**PF3D7_1354000 (Uncharacterized protein), Plasmodium falciparum**

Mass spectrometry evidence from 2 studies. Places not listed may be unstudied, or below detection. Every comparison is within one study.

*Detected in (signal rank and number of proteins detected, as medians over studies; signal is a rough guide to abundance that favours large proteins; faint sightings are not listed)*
- cultured cells | rank 2600 of 4200 (1 study)

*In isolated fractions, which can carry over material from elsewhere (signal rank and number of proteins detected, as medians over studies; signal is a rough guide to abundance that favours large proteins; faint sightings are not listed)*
- gametocytes, 25-35% sucrose fraction | rank 470 of 1600 (1 study)

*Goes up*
- Plasmodium falciparum IGP2 gametocytes in cultured human red blood cells; DPL deletion vs wild type, day 6: 2.1-fold (n=4)
- Plasmodium falciparum IGP2 gametocytes in cultured human red blood cells; DPL deletion vs wild type, day 9: 1.7-fold (n=4)

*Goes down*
- Plasmodium falciparum parasites in cultured human red blood cells, whole cell lysate; GID1 knockout vs wild type: 2.3-fold (n=5)
- Plasmodium falciparum parasites in cultured human red blood cells, whole cell lysate; GID2 knockout vs wild type: 6-fold (n=5)